Title: Serine/threonine-protein kinase Nek2 (Nek2) in Mus musculus

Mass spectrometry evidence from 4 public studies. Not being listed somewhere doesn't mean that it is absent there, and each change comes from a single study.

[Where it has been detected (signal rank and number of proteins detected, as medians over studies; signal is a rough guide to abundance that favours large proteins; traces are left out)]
  bEnd.3 cells; rank 3800 of 5600 (1 study)

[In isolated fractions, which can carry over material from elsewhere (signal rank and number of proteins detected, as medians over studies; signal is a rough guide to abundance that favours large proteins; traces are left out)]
  RAW264.7 cells, exosomes; rank 190 of 790 (1 study)

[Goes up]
  mouse Hepa1-6 hepatoma cells | 6-AN/Cys@ZIF-8 (24 h) vs untreated | quantified only in 6-AN/Cys@ZIF-8 (n=4)
  sorted male germ cells from mouse testis | zygotene vs leptotene spermatocytes | quantified only in Zygotene (n=3)

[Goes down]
  sorted male germ cells from mouse testis | round spermatids vs late diplotene spermatocytes | 5.1x (n=3)